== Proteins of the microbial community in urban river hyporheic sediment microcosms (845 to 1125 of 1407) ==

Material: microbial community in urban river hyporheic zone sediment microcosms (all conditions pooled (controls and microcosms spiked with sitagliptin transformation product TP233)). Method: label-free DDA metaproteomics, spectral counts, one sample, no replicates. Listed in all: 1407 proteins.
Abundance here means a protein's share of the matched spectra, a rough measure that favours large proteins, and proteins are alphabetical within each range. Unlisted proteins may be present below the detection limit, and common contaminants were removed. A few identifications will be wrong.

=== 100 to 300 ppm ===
Id	Protein
79.bin.1.orig_00002	elongation factor Tu
79.bin.2.orig_00005	Aldehyde:ferredoxin oxidoreductase
79.bin.2.orig_00040	C4-dicarboxylate-binding periplasmic protein DctP
79.bin.2.orig_00239	phosphopyruvate hydratase
79.bin.2.orig_00361	Outer membrane protein A
79.bin.2.orig_00445	Amino acid ABC transporter substrate-binding protein
79.bin.2.orig_00781	Twitching mobility protein
79.bin.2.orig_01023	Type IV pilus biogenesis and competence protein PilQ
79.bin.2.orig_01407	3-methylmercaptopropionyl-CoA dehydrogenase
79.bin.2.orig_01553	Cytochrome c, mono- and diheme variants
79.bin.2.orig_01609	30S ribosomal protein S1
79.bin.2.orig_01925	methionine adenosyltransferase
79.bin.2.orig_02060	Nitrate reductase catalytic subunit NapA
79.bin.3.orig_00491	adenosylhomocysteinase
79.bin.3.orig_00520	Branched-chain amino acid ABC transporter substrate-binding protein
79.bin.3.orig_02139	Chaperone protein DnaK
81.bin.7.orig_00688	Catalase-peroxidase
81.bin.7.orig_01188	Lon protease 1
81.bin.7.orig_01562	Pesticin receptor
82.bin.12.strict_00012	phosphomethylpyrimidine synthase ThiC
82.bin.12.strict_00015	elongation factor G
82.bin.12.strict_00016	30S ribosomal protein S7
82.bin.12.strict_00109	Alginate export
82.bin.12.strict_00122	elongation factor P
82.bin.12.strict_00223	Large ribosomal subunit protein bL12
82.bin.12.strict_00234	tryptophan synthase subunit beta
82.bin.12.strict_00569	F0F1 ATP synthase subunit beta
82.bin.12.strict_00571	F0F1 ATP synthase subunit alpha
82.bin.12.strict_00682	hypothetical protein
82.bin.12.strict_01051	polyribonucleotide nucleotidyltransferase
82.bin.12.strict_01118	Protogloblin ApPgb
82.bin.12.strict_01288	peptidylprolyl isomerase
82.bin.12.strict_01574	hypothetical protein
82.bin.14.orig_00048	
82.bin.14.orig_00154	Aspartate-semialdehyde dehydrogenase
82.bin.14.orig_00172	lysine--tRNA ligase
82.bin.14.orig_00185	DegQ family serine endoprotease
82.bin.14.orig_00235	metalloprotease TldD
82.bin.14.orig_00280	RNA polymerase-binding transcription factor DksA
82.bin.14.orig_00425	30S ribosomal protein S9
82.bin.14.orig_00712	Large ribosomal subunit protein bL25
82.bin.14.orig_00713	Phosphoribosylpyrophosphate synthetase
82.bin.14.orig_00771	Chemotaxis protein
82.bin.14.orig_00884	Heme-binding protein
82.bin.14.orig_00919	Parvulin-like PPIase
82.bin.14.orig_01199	Polyhydroxyalkanoate synthase
82.bin.14.orig_01258	adenylosuccinate lyase
82.bin.14.orig_01289	Phosphate acetyltransferase
82.bin.14.orig_01345	type I glyceraldehyde-3-phosphate dehydrogenase
82.bin.14.orig_01444	Papd-like protein
82.bin.14.orig_01486	30S ribosomal protein S8
82.bin.14.orig_01495	30S ribosomal protein S4
82.bin.14.orig_01497	50S ribosomal protein L17
82.bin.14.orig_01716	nitrate reductase subunit alpha
82.bin.14.orig_01784	Aminoacrylate peracid reductase RutC
82.bin.14.orig_01838	Putative hydroxypyruvate reductase
82.bin.14.orig_02017	Acyl-CoA:acetate/3-ketoacid CoA transferase, beta subunit
82.bin.14.orig_02316	NADP-dependent isocitrate dehydrogenase
82.bin.14.orig_02350	translational GTPase TypA
82.bin.14.orig_02384	Universal stress protein
82.bin.14.orig_02403	Putative 4-hydroxy-4-methyl-2-oxoglutarate aldolase
82.bin.14.orig_02526	Argininosuccinate synthase
82.bin.14.orig_02681	O-acetylhomoserine sulfhydrylase / O-succinylhomoserine sulfhydrylase
82.bin.14.orig_02692	50S ribosomal protein L29
82.bin.14.orig_02695	50S ribosomal protein L22
82.bin.14.orig_02697	50S ribosomal protein L2
82.bin.14.orig_02789	transcription termination/antitermination protein NusG
82.bin.16.orig_00546	Pyruvate/2-oxoglutarate/acetoin dehydrogenase complex, dehydrogenase (E1) component, beta subunit
82.bin.16.orig_01435	Transcription antitermination factor NusA, contains S1 and KH domains
82.bin.16.orig_01949	Acyl-CoA reductase or other NAD-dependent aldehyde dehydrogenase
82.bin.16.orig_02008	Propane monoxygenase coupling protein
82.bin.16.orig_02015	Tat (Twin-arginine translocation) pathway signal sequence
82.bin.16.orig_02297	Outer membrane porin OmpC/OmpF/PhoE
82.bin.16.orig_02356	Membrane protease subunit, stomatin/prohibitin family, contains C-terminal Zn-ribbon domain
82.bin.16.orig_02661	phosphopyruvate hydratase
82.bin.16.orig_02825	Malate synthase
82.bin.16.orig_03005	Tripartite-type tricarboxylate transporter, extracytoplasmic receptor component TctC
82.bin.16.orig_03137	IscS subfamily cysteine desulfurase
82.bin.16.orig_03282	50S ribosomal protein L6
82.bin.16.orig_03585	bifunctional aconitate hydratase 2/2-methylisocitrate dehydratase
82.bin.16.orig_03682	50S ribosomal protein L9
82.bin.16.orig_03914	F0F1 ATP synthase subunit gamma
82.bin.19.orig_00293	type I glyceraldehyde-3-phosphate dehydrogenase
82.bin.19.orig_00352	malate dehydrogenase
82.bin.19.orig_00396	elongation factor G
82.bin.2.orig_00261	Lon protease
82.bin.2.orig_02100	Phage tail sheath family protein
82.bin.21.orig_00719	Quinoprotein alcohol dehydrogenase (Cytochrome c)
82.bin.21.orig_01638	30S ribosomal protein S1
82.bin.21.orig_01654	ornithine carbamoyltransferase
82.bin.21.orig_02194	50S ribosomal protein L20
82.bin.5.permissive_03303	Catalase-peroxidase
83.bin.10.strict_00631	50S ribosomal protein L10
83.bin.10.strict_01870	DNA-binding protein HU-beta
83.bin.10.strict_02263	Isocitrate dehydrogenase (NAD) catalytic subunit 5, mitochondrial
83.bin.10.strict_04194	Carboxypeptidase regulatory-like domain
83.bin.11.orig_01343	DNA-directed RNA polymerase subunit alpha
83.bin.4.permissive_00058	50S ribosomal protein L19
83.bin.4.permissive_00243	Succinyl-CoA synthetase, beta subunit
83.bin.4.permissive_00250	succinate--CoA ligase subunit alpha
83.bin.4.permissive_00763	30S ribosomal protein S3
83.bin.4.permissive_00770	30S ribosomal protein S10
83.bin.4.permissive_01417	IscS subfamily cysteine desulfurase
83.bin.4.permissive_01532	Cbb3-type cytochrome oxidase, cytochrome c subunit FixO
83.bin.4.permissive_01540	Cytochrome c domain-containing protein
83.bin.4.permissive_01542	Cytochrome c, mono- and diheme variants
83.bin.4.permissive_02012	30S ribosomal protein S6
83.bin.4.permissive_02058	30S ribosomal protein S7
83.bin.4.permissive_02209	pyruvate, phosphate dikinase
83.bin.9.orig_01125	Uncharacterized amino-acid ABC transporter ATP-binding protein YhdZ
83.bin.9.orig_01383	3-oxoacyl-[acyl-carrier-protein] reductase
83.bin.9.orig_01971	30S ribosomal protein S2
84.bin.1.strict_00590	Cytochrome ubiquinol oxidase subunit I
84.bin.1.strict_03099	DUF1326 domain-containing protein
84.bin.1.strict_03180	Co-chaperonin GroES
84.bin.13.permissive_02023	type IX secretion system outer membrane channel protein PorV
84.bin.14.orig_00246	Spermidine/putrescine-binding periplasmic protein
84.bin.14.orig_00875	ABC-type sugar transport system, periplasmic component, contains N-terminal xre family HTH domain
84.bin.14.orig_00935	Sugar ABC transporter substrate-binding protein
84.bin.3.orig_01771	hypothetical protein
84.bin.3.orig_04177	Malate dehydrogenase
84.bin.6.permissive_00004	Rhamnogalacturonan lyase domain-containing protein
85.bin.2.strict_01203	hypothetical protein
85.bin.2.strict_01850	hypothetical protein
85.bin.3.permissive_00945	DUF1735 domain-containing protein
85.bin.6.orig_00090	hypothetical protein
85.bin.6.orig_00221	Leucine--tRNA ligase
85.bin.6.orig_00259	hypothetical protein
85.bin.6.orig_00272	Alpha-glucosides-binding periplasmic protein AglE
85.bin.6.orig_00287	hypothetical protein
85.bin.6.orig_00360	Inositol-1-monophosphatase
85.bin.6.orig_00402	NAD(P) transhydrogenase subunit beta
85.bin.6.orig_00404	hypothetical protein
85.bin.6.orig_00561	Phosphoribosylformylglycinamidine synthase subunit PurL
85.bin.6.orig_00592	hypothetical protein
85.bin.6.orig_00668	3-phenylpropionate/trans-cinnamate dioxygenase ferredoxin reductase subunit
85.bin.6.orig_00757	Cell division protein FtsZ 1
85.bin.6.orig_00802	Enoyl-[acyl-carrier-protein] reductase
85.bin.6.orig_00835	hypothetical protein
85.bin.6.orig_00865	Superoxide dismutase
85.bin.6.orig_00980	Histidine phosphotransferase ChpT C-terminal domain-containing protein
85.bin.6.orig_01140	5-aminolevulinate synthase
85.bin.6.orig_01187	Large ribosomal subunit protein bL20
85.bin.6.orig_01210	Arginine biosynthesis bifunctional protein ArgJ
85.bin.6.orig_01220	Acetyl-coenzyme A carboxylase carboxyl transferase subunit alpha
85.bin.6.orig_01357	Cytochrome C2
85.bin.6.orig_01384	Homoserine dehydrogenase
85.bin.6.orig_01392	Glutamate--tRNA ligase 1
85.bin.6.orig_01405	Thioredoxin
85.bin.6.orig_01431	hypothetical protein
85.bin.6.orig_01459	hypothetical protein
85.bin.6.orig_01554	GTP cyclohydrolase 1
85.bin.6.orig_01574	Anthranilate synthase component 1
85.bin.6.orig_01575	hypothetical protein
85.bin.6.orig_01578	CTP synthase
85.bin.6.orig_01591	Dihydrolipoyl dehydrogenase
85.bin.6.orig_01681	Cysteine synthase
85.bin.6.orig_01788	Cysteine synthase
85.bin.6.orig_01844	hypothetical protein
85.bin.6.orig_01880	Glutathione reductase
85.bin.6.orig_01958	Sulfate adenylyltransferase subunit 2
85.bin.6.orig_02007	UvrABC system protein A
85.bin.6.orig_02059	hypothetical protein
85.bin.6.orig_02077	DUF1993 domain-containing protein
85.bin.6.orig_02189	hypothetical protein
85.bin.6.orig_02206	hypothetical protein
85.bin.6.orig_02251	Amidophosphoribosyltransferase
85.bin.6.orig_02280	Nitrogen regulatory protein
85.bin.6.orig_02285	Ribonuclease D
85.bin.6.orig_02326	hypothetical protein
85.bin.6.orig_02386	hypothetical protein
85.bin.6.orig_02507	Ferredoxin-nitrite reductase
85.bin.6.orig_02521	hypothetical protein
85.bin.6.orig_02608	MGS domain protein
85.bin.6.orig_02622	ATP-dependent protease subunit HslV
85.bin.6.orig_02656	Imidazole glycerol phosphate synthase subunit HisF
85.bin.6.orig_02741	Thioredoxin reductase
85.bin.6.orig_02749	Peptide chain release factor 1
85.bin.6.orig_02811	Uroporphyrinogen decarboxylase
85.bin.6.orig_02839	Trehalose-6-phosphate synthase
85.bin.6.orig_02937	Stringent starvation protein B
86.bin.1.orig_00211	F0F1 ATP synthase subunit delta
86.bin.1.orig_00225	DNA polymerase III subunit beta
86.bin.1.orig_00310	Adhesin
86.bin.1.orig_00708	nucleotide exchange factor GrpE
86.bin.1.orig_00710	molecular chaperone DnaJ
86.bin.1.orig_00711	4-hydroxy-tetrahydrodipicolinate reductase
86.bin.1.orig_00773	cysteine synthase A
86.bin.1.orig_00911	DNA-binding ferritin-like protein (oxidative damage protectant)
86.bin.1.orig_01066	Polysaccharide exported protein
86.bin.1.orig_01086	DUF3313 domain-containing protein
86.bin.1.orig_01285	phenylalanine--tRNA ligase subunit beta
86.bin.1.orig_01290	threonine--tRNA ligase
86.bin.1.orig_01454	alanine--tRNA ligase
86.bin.1.orig_01458	N-succinylarginine dihydrolase
86.bin.1.orig_01511	enoyl-ACP reductase FabV
86.bin.1.orig_01588	Glycine--tRNA ligase beta subunit
86.bin.1.orig_01646	catalase HPII
86.bin.1.orig_01654	DNA polymerase I
86.bin.1.orig_01917	1-(5-phosphoribosyl)-5-[(5-phosphoribosylamino)methylideneamino]imidazole-4-carboxamide isomerase
86.bin.1.orig_01998	methionine adenosyltransferase
86.bin.1.orig_02057	Glucans biosynthesis protein G
86.bin.1.orig_02073	argininosuccinate lyase
86.bin.1.orig_02092	CBS domain-containing protein
86.bin.1.orig_02221	Glucose dehydrogenase, PQQ-dependent
86.bin.1.orig_02305	50S ribosomal protein L13
86.bin.1.orig_02329	DUF2867 domain-containing protein
86.bin.1.orig_02368	6,7-dimethyl-8-ribityllumazine synthase
86.bin.1.orig_02406	50S ribosomal protein L17
86.bin.1.orig_02410	30S ribosomal protein S13
86.bin.1.orig_02576	CTP synthase
86.bin.1.orig_02578	phosphopyruvate hydratase
86.bin.1.orig_02604	ferredoxin-NADP reductase
86.bin.1.orig_02655	C-terminal processing protease CtpA/Prc, contains a PDZ domain
86.bin.1.orig_02733	Toluene tolerance protein ttg2D
86.bin.1.orig_02736	UDP-N-acetylglucosamine 1-carboxyvinyltransferase
86.bin.1.orig_02789	
86.bin.1.orig_02872	Peptidyl-prolyl cis-trans isomerase (rotamase) - cyclophilin family
86.bin.1.orig_02873	glutamine--tRNA ligase/YqeY domain fusion protein
86.bin.1.orig_02894	30S ribosomal protein S6
86.bin.1.orig_03022	Universal stress protein
86.bin.1.orig_03024	fatty acid oxidation complex subunit alpha FadB
86.bin.1.orig_03076	ABC-type amino acid transport/signal transduction system, periplasmic component/domain
86.bin.1.orig_03191	beta-glucosidase BglX
86.bin.1.orig_03213	tyrosine--tRNA ligase
86.bin.1.orig_03217	N-acetyl-gamma-glutamyl-phosphate reductase
86.bin.1.orig_03377	Peptidase M14 carboxypeptidase A domain-containing protein
86.bin.1.orig_03461	Superfamily II DNA and RNA helicase
86.bin.1.orig_03514	Malic enzyme
86.bin.1.orig_03605	threonine synthase
86.bin.1.orig_03613	30S ribosomal protein S16
86.bin.1.orig_03692	OmpA family protein
86.bin.1.orig_03750	beta-ketoacyl-ACP synthase I
86.bin.1.orig_04013	protein-export chaperone SecB
86.bin.1.orig_04025	Glucan phosphorylase
86.bin.1.orig_04286	putative carbamoyl transferase, NodU family
86.bin.1.orig_04384	bifunctional prephenate dehydrogenase/3-phosphoshikimate 1-carboxyvinyltransferase
86.bin.1.orig_04524	isoleucine--tRNA ligase
86.bin.1.orig_04633	enoyl-CoA hydratase
86.bin.1.orig_04638	endopeptidase La
86.bin.1.orig_04935	Acyl-CoA reductase or other NAD-dependent aldehyde dehydrogenase
86.bin.1.orig_04997	phosphoribosylformylglycinamidine synthase
86.bin.7.orig_01316	Sulfatase-like hydrolase/transferase
86.bin.9.orig_00498	TonB-dependent receptor
86.bin.9.orig_01992	50S ribosomal protein L11
86.bin.9.orig_02178	Small ribosomal subunit protein uS5
87.bin.3.orig_00510	50S ribosomal protein L19
87.bin.3.orig_00796	Carboxyl-terminal protease
87.bin.3.orig_01298	hypothetical protein
87.bin.3.orig_01834	50S ribosomal protein L9
87.bin.3.orig_01953	Large ribosomal subunit protein uL10
87.bin.7.orig_00188	arginine--tRNA ligase
87.bin.7.orig_00219	C-terminal processing protease CtpA/Prc, contains a PDZ domain
87.bin.7.orig_00404	30S ribosomal protein S18
87.bin.7.orig_00558	branched-chain amino acid aminotransferase
87.bin.7.orig_00809	Methylmalonate-semialdehyde dehydrogenase
87.bin.7.orig_00934	DUF1043 domain-containing protein
87.bin.7.orig_01082	Pilus assembly protein CpaC
87.bin.7.orig_01113	glutamine-hydrolyzing GMP synthase
87.bin.7.orig_01283	ABC-type phosphate/phosphonate transport system, periplasmic component
87.bin.7.orig_01392	4-hydroxy-tetrahydrodipicolinate synthase
87.bin.7.orig_01425	proline--tRNA ligase
87.bin.7.orig_01446	Dienelactone hydrolase
87.bin.7.orig_02338	DNA-binding response regulator, LytR/AlgR family
87.bin.7.orig_02353	Cys-tRNA(Pro) deacylase, prolyl-tRNA editing enzyme YbaK/EbsC
87.bin.7.orig_02528	LPS-assembly protein LptD
87.bin.7.orig_02800	Cold shock protein, CspA family
87.bin.7.orig_02888	ABC-type sulfate transport system, periplasmic component
87.bin.7.orig_03151	serine--tRNA ligase
87.bin.7.orig_03306	adenylate kinase
87.bin.7.orig_03395	DM13 domain-containing protein
87.bin.7.orig_03422	ferric iron uptake transcriptional regulator
87.bin.7.orig_03437	phosphoglucosamine mutase
87.bin.7.orig_03530	30S ribosomal protein S11
87.bin.7.orig_04269	D-alanyl-D-alanine carboxypeptidase
87.bin.7.orig_04277	Outer membrane lipoprotein LptE/RlpB (LPS assembly)
87.bin.7.orig_04648	SDR family oxidoreductase
87.bin.7.orig_04660	3-oxoacyl-ACP reductase
87.bin.7.orig_04677	DUF2333 domain-containing protein
87.bin.7.orig_04794	glutamate--tRNA ligase
87.bin.7.orig_04998	DNA gyrase subunit A